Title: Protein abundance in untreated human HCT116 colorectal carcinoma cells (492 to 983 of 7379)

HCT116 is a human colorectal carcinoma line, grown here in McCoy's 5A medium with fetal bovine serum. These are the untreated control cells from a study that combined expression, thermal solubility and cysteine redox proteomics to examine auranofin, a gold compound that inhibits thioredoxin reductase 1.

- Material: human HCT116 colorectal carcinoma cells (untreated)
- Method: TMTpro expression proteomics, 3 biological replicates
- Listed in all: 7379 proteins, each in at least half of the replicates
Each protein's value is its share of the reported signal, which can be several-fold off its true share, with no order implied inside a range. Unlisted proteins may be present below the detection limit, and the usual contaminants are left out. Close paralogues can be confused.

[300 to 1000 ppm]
gene name	description
AIFM1	Apoptosis-inducing factor 1, mitochondrial
ANXA6	Annexin A6
ARPC1B	Actin-related protein 2/3 complex subunit 1B
ARPC4	Actin-related protein 2/3 complex subunit 4
ATP2B1	Plasma membrane calcium-transporting ATPase 1
BCCIP	BRCA2 and CDKN1A-interacting protein
CD109	CD109 antigen
CD44	CD44 antigen
CFL2	Cofilin-2
CHMP1A	Charged multivesicular body protein 1a
CHMP5	Charged multivesicular body protein 5
COPB1	Coatomer subunit beta
COPS2	COP9 signalosome complex subunit 2
CORO1C	Coronin-1C
CTPS1	CTP synthase 1
CUL1	Cullin-1
CYRIB	CYFIP-related Rac1 interactor B
DARS1	Aspartate--tRNA ligase, cytoplasmic
DHX9	ATP-dependent RNA helicase A
DNAJB11	DnaJ homolog subfamily B member 11
DTYMK	Thymidylate kinase
EIF2S1	Eukaryotic translation initiation factor 2 subunit 1
EIF3L	Eukaryotic translation initiation factor 3 subunit L
EIF4E	Eukaryotic translation initiation factor 4E
EIF4G1	Eukaryotic translation initiation factor 4 gamma 1
G3BP1	Ras GTPase-activating protein-binding protein 1
GLOD4	Glyoxalase domain-containing protein 4
GNAI2	Guanine nucleotide-binding protein G(i) subunit alpha-2
GNB2	Guanine nucleotide-binding protein G(I)/G(S)/G(T) subunit beta-2
GOLM1	Golgi membrane protein 1
GPS1	COP9 signalosome complex subunit 1
GRB2	Growth factor receptor-bound protein 2
H3C15	Histone H3.2
HEXB	Beta-hexosaminidase subunit beta
HGS	Hepatocyte growth factor-regulated tyrosine kinase substrate
HK1	Hexokinase-1
HNRNPA1	Heterogeneous nuclear ribonucleoprotein A1
HNRNPDL	Heterogeneous nuclear ribonucleoprotein D-like
HSD17B10	3-hydroxyacyl-CoA dehydrogenase type-2
HSD17B4	Peroxisomal multifunctional enzyme type 2
IDE	Insulin-degrading enzyme
IGF2R	Cation-independent mannose-6-phosphate receptor
ITGA3	Integrin alpha-3
KPNA4	Importin subunit alpha-3
LMNB2	Lamin-B2
LRRFIP1	Leucine-rich repeat flightless-interacting protein 1
LSM7	U6 snRNA-associated Sm-like protein LSm7
MARCKSL1	MARCKS-related protein
MCM4	DNA replication licensing factor MCM4
MTHFD1L	Monofunctional C1-tetrahydrofolate synthase, mitochondrial
MTHFD2	Bifunctional methylenetetrahydrofolate dehydrogenase/cyclohydrolase, mitochondrial
NAA50	N-alpha-acetyltransferase 50
NOMO2	BOS complex subunit NOMO2
NT5DC1	5'-nucleotidase domain-containing protein 1
NUCB1	Nucleobindin-1
NUTF2	Nuclear transport factor 2
PAPSS1	Bifunctional 3'-phosphoadenosine 5'-phosphosulfate synthase 1
PDAP1	28 kDa heat- and acid-stable phosphoprotein
PDCD5	Programmed cell death protein 5
PFDN2	Prefoldin subunit 2
PGRMC1	Membrane-associated progesterone receptor component 1
PITPNB	Phosphatidylinositol transfer protein beta isoform
PPA2	Inorganic pyrophosphatase 2, mitochondrial
PPP5C	Serine/threonine-protein phosphatase 5
PRDX5	Peroxiredoxin-5, mitochondrial
PSMC3	26S proteasome regulatory subunit 6A
PSMD4	26S proteasome non-ATPase regulatory subunit 4
PTGES3	Prostaglandin E synthase 3
PYCR2	Pyrroline-5-carboxylate reductase 2
RANBP3	Ran-binding protein 3
RAP1B	Ras-related protein Rap-1b
RCN1	Reticulocalbin-1
RNF17	RING finger protein 17
RNH1	Ribonuclease inhibitor
RPL12	Large ribosomal subunit protein uL11
RPL13	Large ribosomal subunit protein eL13
RPL13A	Large ribosomal subunit protein uL13
RPL23A	Large ribosomal subunit protein uL23
RPL3	Large ribosomal subunit protein uL3
RPL6	Large ribosomal subunit protein eL6
RPL7	Large ribosomal subunit protein uL30
RPL9	Large ribosomal subunit protein uL6
RPN2	Dolichyl-diphosphooligosaccharide--protein glycosyltransferase subunit 2
RPS16	Small ribosomal subunit protein uS9
RPS17	Small ribosomal subunit protein eS17
RPS19	Small ribosomal subunit protein eS19
RPS8	Small ribosomal subunit protein eS8
RRM2	Ribonucleoside-diphosphate reductase subunit M2
RTN4	Reticulon-4
SARNP	SAP domain-containing ribonucleoprotein
SDHB	Succinate dehydrogenase [ubiquinone] iron-sulfur subunit, mitochondrial
SFXN1	Sideroflexin-1
SGTA	Small glutamine-rich tetratricopeptide repeat-containing protein alpha
SH3BGRL3	SH3 domain-binding glutamic acid-rich-like protein 3
STOML2	Stomatin-like protein 2, mitochondrial
STRAP	Serine-threonine kinase receptor-associated protein
SUB1	Activated RNA polymerase II transcriptional coactivator p15
TACC3	Transforming acidic coiled-coil-containing protein 3
TAF15	TATA-binding protein-associated factor 2N
TES	Testin
TK1	Thymidine kinase, cytosolic
TOMM40	Mitochondrial import receptor subunit TOM40 homolog
TRIM28	Transcription intermediary factor 1-beta
TRMT1	tRNA (guanine(26)-N(2))-dimethyltransferase
TUBB	Tubulin beta chain
TUBB3	Tubulin beta-3 chain
TWF2	Twinfilin-2
UBA2	SUMO-activating enzyme subunit 2
UBQLN1	Ubiquilin-1
UGDH	UDP-glucose 6-dehydrogenase
UMPS	Uridine 5'-monophosphate synthase
UPF1	Regulator of nonsense transcripts 1
VARS1	Valine--tRNA ligase
VPS35	Vacuolar protein sorting-associated protein 35
YWHAB	14-3-3 protein beta/alpha
ZC3H15	Zinc finger CCCH domain-containing protein 15
ZMPSTE24	CAAX prenyl protease 1 homolog
ZRANB2	Zinc finger Ran-binding domain-containing protein 2
ZYX	Zyxin

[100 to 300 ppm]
gene	description
AAMP	Angio-associated migratory cell protein
ACADM	Medium-chain specific acyl-CoA dehydrogenase, mitochondrial
ACIN1	Apoptotic chromatin condensation inducer in the nucleus
ACO1	Cytoplasmic aconitate hydratase
ACO2	Aconitate hydratase, mitochondrial
ADRM1	Proteasomal ubiquitin receptor ADRM1
AFG3L2	Mitochondrial inner membrane m-AAA protease component AFG3L2
AGPS	Alkyldihydroxyacetonephosphate synthase, peroxisomal
AHCYL1	S-adenosylhomocysteine hydrolase-like protein 1
AK3	GTP:AMP phosphotransferase AK3, mitochondrial
AKR1B1	Aldo-keto reductase family 1 member B1
ALCAM	CD166 antigen
ALDH1B1	Aldehyde dehydrogenase X, mitochondrial
ALDH7A1	Alpha-aminoadipic semialdehyde dehydrogenase
ANXA11	Annexin A11
ARF4	ADP-ribosylation factor 4
ASAP2	Arf-GAP with SH3 domain, ANK repeat and PH domain-containing protein 2
ATG3	Ubiquitin-like-conjugating enzyme ATG3
ATP5PB	ATP synthase peripheral stalk subunit b, mitochondrial
ATP6V1A	V-type proton ATPase catalytic subunit A
BAG2	BAG family molecular chaperone regulator 2
BAIAP2	BAR/IMD domain-containing adapter protein 2
BANF1	Barrier-to-autointegration factor
BCLAF1	Bcl-2-associated transcription factor 1
BLVRA	Biliverdin reductase A
BOD1L1	Biorientation of chromosomes in cell division protein 1-like 1
BPNT1	3'(2'),5'-bisphosphate nucleotidase 1
BZW1	eIF5-mimic protein 2
CAB39	Calcium-binding protein 39
CAD	Multifunctional protein CAD
CARM1	Histone-arginine methyltransferase CARM1
CARS1	Cysteine--tRNA ligase, cytoplasmic
CASKIN2	Caskin-2
CAVIN1	Caveolae-associated protein 1
CBX1	Chromobox protein homolog 1
CCDC47	PAT complex subunit CCDC47
CD2AP	CD2-associated protein
CD59	CD59 glycoprotein
CDH3	Cadherin-3
CFDP1	Craniofacial development protein 1
CHMP2B	Charged multivesicular body protein 2b
CHMP4B	Charged multivesicular body protein 4b
CISD1	CDGSH iron-sulfur domain-containing protein 1
CISD2	CDGSH iron-sulfur domain-containing protein 2
CKAP4	Cytoskeleton-associated protein 4
CKMT1A	Creatine kinase U-type, mitochondrial
CLIC4	Chloride intracellular channel protein 4
CLINT1	Clathrin interactor 1
CLIP1	CAP-Gly domain-containing linker protein 1
CMBL	Carboxymethylenebutenolidase homolog
CNN2	Calponin-2
CNN3	Calponin-3
CNPY2	Protein canopy homolog 2
COLGALT1	Procollagen galactosyltransferase 1
COPA	Coatomer subunit alpha
COPS4	COP9 signalosome complex subunit 4
COPS6	COP9 signalosome complex subunit 6
COX7B	Cytochrome c oxidase subunit 7B, mitochondrial
CPNE3	Copine-3
CRABP2	Cellular retinoic acid-binding protein 2
CRIP2	Cysteine-rich protein 2
CSDE1	Cold shock domain-containing protein E1
CSNK2B	Casein kinase II subunit beta
CSRP1	Cysteine and glycine-rich protein 1
CTBP1	C-terminal-binding protein 1
CTBP2	C-terminal-binding protein 2
CTNNB1	Catenin beta-1
CTSD	Cathepsin D
CUL4B	Cullin-4B
CYB5R3	NADH-cytochrome b5 reductase 3
CYC1	Cytochrome c1, heme protein, mitochondrial
CYCS	Cytochrome c
CYFIP1	Cytoplasmic FMR1-interacting protein 1
DAZAP1	DAZ-associated protein 1
DCBLD2	Discoidin, CUB and LCCL domain-containing protein 2
DCK	Deoxycytidine kinase
DCPS	m7GpppX diphosphatase
DCTD	Deoxycytidylate deaminase
DCTN2	Dynactin subunit 2
DCXR	L-xylulose reductase
DDOST	Dolichyl-diphosphooligosaccharide--protein glycosyltransferase 48 kDa subunit
DDX21	Nucleolar RNA helicase 2
DDX39B	Spliceosome RNA helicase DDX39B
DDX5	Probable ATP-dependent RNA helicase DDX5
DDX6	Probable ATP-dependent RNA helicase DDX6
DFFA	DNA fragmentation factor subunit alpha
DIABLO	Diablo IAP-binding mitochondrial protein
DLAT	Dihydrolipoyllysine-residue acetyltransferase component of pyruvate dehydrogenase complex, mitochondrial
DNAJA2	DnaJ homolog subfamily A member 2
DNAJC8	DnaJ homolog subfamily C member 8
DNM1L	Dynamin-1-like protein
DNM2	Dynamin-2
DNMT1	DNA (cytosine-5)-methyltransferase 1
DNPEP	Aspartyl aminopeptidase
DNPH1	5-hydroxymethyl-dUMP N-hydrolase
DPP3	Dipeptidyl peptidase 3
DPYSL2	Dihydropyrimidinase-related protein 2
DSP	Desmoplakin
ECH1	Delta(3,5)-Delta(2,4)-dienoyl-CoA isomerase, mitochondrial
ECHDC1	Ethylmalonyl-CoA decarboxylase
ECHS1	Enoyl-CoA hydratase, mitochondrial
EIF1	Eukaryotic translation initiation factor 1
EIF1AX	Eukaryotic translation initiation factor 1A, X-chromosomal
EIF2S2	Eukaryotic translation initiation factor 2 subunit 2
EIF2S3	Eukaryotic translation initiation factor 2 subunit 3
EIF3B	Eukaryotic translation initiation factor 3 subunit B
EIF3C	Eukaryotic translation initiation factor 3 subunit C
EIF3G	Eukaryotic translation initiation factor 3 subunit G
EIF3H	Eukaryotic translation initiation factor 3 subunit H
EIF3I	Eukaryotic translation initiation factor 3 subunit I
EIF3K	Eukaryotic translation initiation factor 3 subunit K
EIF3M	Eukaryotic translation initiation factor 3 subunit M
ELAC2	Zinc phosphodiesterase ELAC protein 2
ELOB	Elongin-B
EPHA2	Ephrin type-A receptor 2
EPRS1	Bifunctional glutamate/proline--tRNA ligase
ERO1A	ERO1-like protein alpha
ETF1	Eukaryotic peptide chain release factor subunit 1
EXOSC5	Exosome complex component RRP46
EXOSC6	Exosome complex component MTR3
EXOSC7	Exosome complex component RRP42
F11R	Junctional adhesion molecule A
FAM3C	Protein FAM3C
FARSB	Phenylalanine--tRNA ligase beta subunit
FAT1	Protocadherin Fat 1
FEN1	Flap endonuclease 1
FKBP1A	Peptidyl-prolyl cis-trans isomerase FKBP1A
FUS	RNA-binding protein FUS
GATD3B	Putative glutamine amidotransferase-like class 1 domain-containing protein 3B, mitochondrial
GCN1	Stalled ribosome sensor GCN1
GDA	Guanine deaminase
GET3	ATPase GET3
GFPT1	Glutamine--fructose-6-phosphate aminotransferase [isomerizing] 1
GFUS	GDP-L-fucose synthase
GGCT	Gamma-glutamylcyclotransferase
GMFB	Glia maturation factor beta
GMPR2	GMP reductase 2
GNB1	Guanine nucleotide-binding protein G(I)/G(S)/G(T) subunit beta-1
GRPEL1	GrpE protein homolog 1, mitochondrial
GSN	Gelsolin
GTF2F1	General transcription factor IIF subunit 1
HADHA	Trifunctional enzyme subunit alpha, mitochondrial
HARS1	Histidine--tRNA ligase, cytoplasmic
HCCS	Holocytochrome c-type synthase
HCFC1	Host cell factor 1
HDAC2	Histone deacetylase 2
HEXIM1	Protein HEXIM1
HINT1	Adenosine 5'-monophosphoramidase HINT1
HM13	Signal peptide peptidase
HMBS	Porphobilinogen deaminase
HNRNPA2B1	Heterogeneous nuclear ribonucleoproteins A2/B1
HNRNPC	Heterogeneous nuclear ribonucleoproteins C1/C2
HNRNPM	Heterogeneous nuclear ribonucleoprotein M
HPRT1	Hypoxanthine-guanine phosphoribosyltransferase
HSPA4L	Heat shock 70 kDa protein 4L
HYPK	Huntingtin-interacting protein K
IARS2	Isoleucine--tRNA ligase, mitochondrial
IDH2	Isocitrate dehydrogenase [NADP], mitochondrial
IL18	Interleukin-18
ILF2	Interleukin enhancer-binding factor 2
ISYNA1	Inositol-3-phosphate synthase 1
ITGA2	Integrin alpha-2
ITGA6	Integrin alpha-6
ITGB4	Integrin beta-4
ITGB5	Integrin beta-5
KARS1	Lysine--tRNA ligase
KHDRBS1	KH domain-containing, RNA-binding, signal transduction-associated protein 1
KIF4A	Chromosome-associated kinesin KIF4A
KLC1	Kinesin light chain 1
KTN1	Kinectin
LAMP1	Lysosome-associated membrane glycoprotein 1
LANCL1	Glutathione S-transferase LANCL1
LGALS3	Galectin-3
LGALS3BP	Galectin-3-binding protein
LRBA	Lipopolysaccharide-responsive and beige-like anchor protein
LRPAP1	Alpha-2-macroglobulin receptor-associated protein
LRPPRC	Leucine-rich PPR motif-containing protein, mitochondrial
LSM2	U6 snRNA-associated Sm-like protein LSm2
LSM4	U6 snRNA-associated Sm-like protein LSm4
LSM8	U6 snRNA-associated Sm-like protein LSm8
M6PR	Cation-dependent mannose-6-phosphate receptor
MAPRE1	Microtubule-associated protein RP/EB family member 1
MAT2B	Methionine adenosyltransferase 2 subunit beta
MCM2	DNA replication licensing factor MCM2
ME1	NADP-dependent malic enzyme
MESD	LRP chaperone MESD
MFAP1	Microfibrillar-associated protein 1
MGST3	Glutathione S-transferase 3, mitochondrial
MLEC	Malectin
MOB1A	MOB kinase activator 1A
MTPN	Myotrophin
MTREX	Exosome RNA helicase MTR4
MYH10	Myosin-10
MYO6	Unconventional myosin-VI
NAP1L4	Nucleosome assembly protein 1-like 4
NAPRT	Nicotinate phosphoribosyltransferase
NAXE	NAD(P)H-hydrate epimerase
NDUFV2	NADH dehydrogenase [ubiquinone] flavoprotein 2, mitochondrial
NGEF	Ephexin-1
NIBAN2	Protein Niban 2
NMT1	Glycylpeptide N-tetradecanoyltransferase 1
NPLOC4	Nuclear protein localization protein 4 homolog
NPTN	Neuroplastin
NQO1	NAD(P)H dehydrogenase [quinone] 1
NSFL1C	NSFL1 cofactor p47
NT5C2	Cytosolic purine 5'-nucleotidase
NT5E	5'-nucleotidase
NUCB2	Nucleobindin-2
NUDCD1	NudC domain-containing protein 1
NUDT21	Cleavage and polyadenylation specificity factor subunit 5
NUDT5	ADP-sugar pyrophosphatase
NUP153	Nuclear pore complex protein Nup153
NUP155	Nuclear pore complex protein Nup155
NUP210	Nuclear pore membrane glycoprotein 210
NUP50	Nuclear pore complex protein Nup50
NUP93	Nuclear pore complex protein Nup93
OCIAD1	OCIA domain-containing protein 1
PCNP	PEST proteolytic signal-containing nuclear protein
PDCD6	Programmed cell death protein 6
PDLIM1	PDZ and LIM domain protein 1
PDP1	[Pyruvate dehydrogenase [acetyl-transferring]]-phosphatase 1, mitochondrial
PFDN4	Prefoldin subunit 4
PFKM	ATP-dependent 6-phosphofructokinase, muscle type
PGP	Glycerol-3-phosphate phosphatase
PHF5A	PHD finger-like domain-containing protein 5A
PHPT1	14 kDa phosphohistidine phosphatase
PITPNA	Phosphatidylinositol transfer protein alpha isoform
PMFBP1	Polyamine-modulated factor 1-binding protein 1
PMPCA	Mitochondrial-processing peptidase subunit alpha
PMPCB	Mitochondrial-processing peptidase subunit beta
POLE3	DNA polymerase epsilon subunit 3
POLR2A	DNA-directed RNA polymerase II subunit RPB1
POR	NADPH--cytochrome P450 reductase
PPIF	Peptidyl-prolyl cis-trans isomerase F, mitochondrial
PPME1	Protein phosphatase methylesterase 1
PPP1CA	Serine/threonine-protein phosphatase PP1-alpha catalytic subunit
PPP1R12A	Protein phosphatase 1 regulatory subunit 12A
PPP1R2	Protein phosphatase inhibitor 2
PPP2R2A	Serine/threonine-protein phosphatase 2A 55 kDa regulatory subunit B alpha isoform
PPP3R1	Calcineurin subunit B type 1
PPP6C	Serine/threonine-protein phosphatase 6 catalytic subunit
PRDX4	Peroxiredoxin-4
PRKACA	cAMP-dependent protein kinase catalytic subunit alpha
PRKAR1A	cAMP-dependent protein kinase type I-alpha regulatory subunit
PRPF8	Pre-mRNA-processing-splicing factor 8
PRPS1	Ribose-phosphate pyrophosphokinase 1
PRRC1	Protein PRRC1
PRRC2A	Protein PRRC2A
PSIP1	PC4 and SFRS1-interacting protein
PSMB2	Proteasome subunit beta type-2
PSMB4	Proteasome subunit beta type-4
PSMB6	Proteasome subunit beta type-6
PSMB7	Proteasome subunit beta type-7
PSMC1	26S proteasome regulatory subunit 4
PSMD13	26S proteasome non-ATPase regulatory subunit 13
PSMD14	26S proteasome non-ATPase regulatory subunit 14
PSMD7	26S proteasome non-ATPase regulatory subunit 7
PSME1	Proteasome activator complex subunit 1
PSMG2	Proteasome assembly chaperone 2
PTBP1	Polypyrimidine tract-binding protein 1
PTGES2	Prostaglandin E synthase 2
PTK7	Inactive tyrosine-protein kinase 7
PTPN11	Tyrosine-protein phosphatase non-receptor type 11
PTRH2	Peptidyl-tRNA hydrolase 2, mitochondrial
RAB14	Ras-related protein Rab-14
RAB18	Ras-related protein Rab-18
RAB5A	Ras-related protein Rab-5A
RALA	Ras-related protein Ral-A
RANGAP1	Ran GTPase-activating protein 1
RAP2B	Ras-related protein Rap-2b
RBBP4	Histone-binding protein RBBP4
RBBP5	Retinoblastoma-binding protein 5
RBX1	E3 ubiquitin-protein ligase RBX1
RFC4	Replication factor C subunit 4
RHOG	Rho-related GTP-binding protein RhoG
RO60	RNA-binding protein RO60
RPA1	Replication protein A 70 kDa DNA-binding subunit
RPA2	Replication protein A 32 kDa subunit
RPL15	Large ribosomal subunit protein eL15
RPL18	Large ribosomal subunit protein eL18
RPL19	Large ribosomal subunit protein eL19
RPL21	Large ribosomal subunit protein eL21
RPL23	Large ribosomal subunit protein uL14
RPL24	Large ribosomal subunit protein eL24
RPL27A	Large ribosomal subunit protein uL15
RPL29	Large ribosomal subunit protein eL29
RPL31	Large ribosomal subunit protein eL31
RPL32	Large ribosomal subunit protein eL32
RPL34	Large ribosomal subunit protein eL34
RPL35	Large ribosomal subunit protein uL29
RPL35A	Large ribosomal subunit protein eL33
RPL36AL	Ribosomal protein eL42-like
RPS14	Small ribosomal subunit protein uS11
RPS15A	Small ribosomal subunit protein uS8
RPS7	Small ribosomal subunit protein eS7
RRP9	U3 small nucleolar RNA-interacting protein 2
RSL1D1	Ribosomal L1 domain-containing protein 1
RTCB	RNA-splicing ligase RtcB homolog
S100A10	Protein S100-A10
S100A11	Protein S100-A11
SAR1A	Small COPII coat GTPase SAR1A
SBDS	Ribosome maturation protein SBDS
SCAMP3	Secretory carrier-associated membrane protein 3
SEPTIN11	Septin-11
SERPINB1	Leukocyte elastase inhibitor
SERPINB6	Serpin B6
SET	Protein SET
SF3B2	Splicing factor 3B subunit 2
SH3KBP1	SH3 domain-containing kinase-binding protein 1
SHMT1	Serine hydroxymethyltransferase, cytosolic
SHTN1	Shootin-1
SLC16A1	Monocarboxylate transporter 1
SLC1A5	Neutral amino acid transporter B(0)
SLC25A24	Mitochondrial adenyl nucleotide antiporter SLC25A24
SLC25A6	ADP/ATP translocase 3
SMC1A	Structural maintenance of chromosomes protein 1A
SMC3	Structural maintenance of chromosomes protein 3
SNRNP70	U1 small nuclear ribonucleoprotein 70 kDa
SNRPA1	U2 small nuclear ribonucleoprotein A'
SNRPB	Small nuclear ribonucleoprotein-associated proteins B and B'
SNRPB2	U2 small nuclear ribonucleoprotein B''
SNU13	NHP2-like protein 1
SNX6	Sorting nexin-6
SOD2	Superoxide dismutase [Mn], mitochondrial
SPCS2	Signal peptidase complex subunit 2
SRI	Sorcin
SRP14	Signal recognition particle 14 kDa protein
SRP54	Signal recognition particle subunit SRP54
SRRM2	Serine/arginine repetitive matrix protein 2
SSR3	Translocon-associated protein subunit gamma
SSRP1	FACT complex subunit SSRP1
STMN1	Stathmin
STT3A	Dolichyl-diphosphooligosaccharide--protein glycosyltransferase subunit STT3A
SUMO4	Small ubiquitin-related modifier 4
SUPT16H	FACT complex subunit SPT16
TAGLN2	Transgelin-2
TBL1XR1	F-box-like/WD repeat-containing protein TBL1XR1
TCEA1	Transcription elongation factor A protein 1
THUMPD1	THUMP domain-containing protein 1
TIAL1	Nucleolysin TIAR
TIMM44	Mitochondrial import inner membrane translocase subunit TIM44
TMED10	Transmembrane emp24 domain-containing protein 10
TMED2	Transmembrane emp24 domain-containing protein 2
TMED7	Transmembrane emp24 domain-containing protein 7
TMPO	Lamina-associated polypeptide 2, isoform alpha
TMX1	Thioredoxin-related transmembrane protein 1
TOMM70	Mitochondrial import receptor subunit TOM70
TOR1AIP1	Torsin-1A-interacting protein 1
TPM2	Tropomyosin beta chain
TPM3	Tropomyosin alpha-3 chain
TPP2	Tripeptidyl-peptidase 2
TRIM72	Tripartite motif-containing protein 72
TSNAX	Translin-associated protein X
TTC1	Tetratricopeptide repeat protein 1
TWF1	Twinfilin-1
TXNDC12	Thioredoxin domain-containing protein 12
U2AF2	Splicing factor U2AF 65 kDa subunit
UBAP2	Ubiquitin-associated protein 2
UBE2D3	Ubiquitin-conjugating enzyme E2 D3
UBE2I	SUMO-conjugating enzyme UBC9
UBE2M	NEDD8-conjugating enzyme Ubc12
UBE2V2	Ubiquitin-conjugating enzyme E2 variant 2
UFD1	Ubiquitin recognition factor in ER-associated degradation protein 1
UGP2	UTP--glucose-1-phosphate uridylyltransferase
UQCRB	Cytochrome b-c1 complex subunit 7
USO1	General vesicular transport factor p115
VAT1	Synaptic vesicle membrane protein VAT-1 homolog
VPS29	Vacuolar protein sorting-associated protein 29
XPNPEP1	Xaa-Pro aminopeptidase 1
XPO1	Exportin-1
XRCC4	DNA repair protein XRCC4
XRCC5	X-ray repair cross-complementing protein 5
YARS1	Tyrosine--tRNA ligase, cytoplasmic